RPL17 Large ribosomal subunit protein uL22 in Sus scrofa

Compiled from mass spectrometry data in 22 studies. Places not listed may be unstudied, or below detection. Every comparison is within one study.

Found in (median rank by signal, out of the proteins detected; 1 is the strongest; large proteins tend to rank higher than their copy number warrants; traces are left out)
- pancreatic ductal organoids [#150 of 8300 (1 study)]
- pituitary gland [#280 of 6400 (1 study)]
- pancreas [#420 of 6500 (2 studies, 85 to 750)]
- left atrium [#580 of 5200 (1 study)]
- right ventricle [#600 of 5000 (1 study)]
- right atrium [#610 of 5200 (1 study)]
- left ventricle [#630 of 5000 (1 study)]
- peripheral blood mononuclear cells [#480 of 2800 (1 study)]
- articular cartilage [#250 of 520 (1 study)]
- small intestine submucosa [#450 of 1300 (1 study)]
- anterior pituitary cells [#1000 of 6400 (1 study)]
- airway leukocytes [#640 of 2400 (1 study)]
- granulosa cells [#860 of 3700 (2 studies, 790 to 920)]
- heart left ventricle [#900 of 3500 (1 study)]
- jejunum (Sus scrofa domesticus with Porcine epidemic diarrhea virus) [#540 of 1300 (1 study)]
- vocal fold [#620 of 1600 (1 study)]
- lung [#1000 of 4200 (2 studies, 570 to 1500)]
- jejunum [#630 of 1300 (1 study)]
- liver [#770 of 1900 (1 study)]
- heart [#980 of 2400 (1 study)]
- cerebral cortex [#1400 of 4600 (1 study)]
- skeletal muscle [#1200 of 3000 (1 study)]
- lung upper lobe [#1400 of 2900 (1 study)]
- caudate nucleus [#1900 of 5100 (1 study)]
- lung lower lobe [#1700 of 3200 (1 study)]

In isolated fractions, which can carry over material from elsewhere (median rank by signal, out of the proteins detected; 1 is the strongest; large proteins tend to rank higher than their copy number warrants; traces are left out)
- liver, microsomes [#240 of 1800 (1 study)]
- gastric parietal cells, stimulation-associated vesicles [#710 of 2400 (1 study)]

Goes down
- cytosolic fraction of kidney from weaned piglets; antioxidant supplementation vs none, both on mycotoxin-contaminated diet: 2.1x (n=4)